Title: PF3D7_0814500 (Uncharacterized protein), Plasmodium falciparum [Q8IAY2]

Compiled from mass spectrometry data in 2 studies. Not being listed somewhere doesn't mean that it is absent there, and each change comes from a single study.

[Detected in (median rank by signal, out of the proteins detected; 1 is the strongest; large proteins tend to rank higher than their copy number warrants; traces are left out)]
- cultured cells [rank 950 of 4200 (1 study)]
- gametocytes [rank 2900 of 4300 (1 study)]

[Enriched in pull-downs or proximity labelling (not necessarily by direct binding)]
- PhIL1-BirA-GFP with biotin vs wild-type 3D7 with biotin [streptavidin pull-downs from Plasmodium falciparum PfPhIL1-BirA-GFP blood-stage parasites vs streptavidin pull-downs from Plasmodium falciparum 3D7 blood-stage parasites]: 11× (n=2)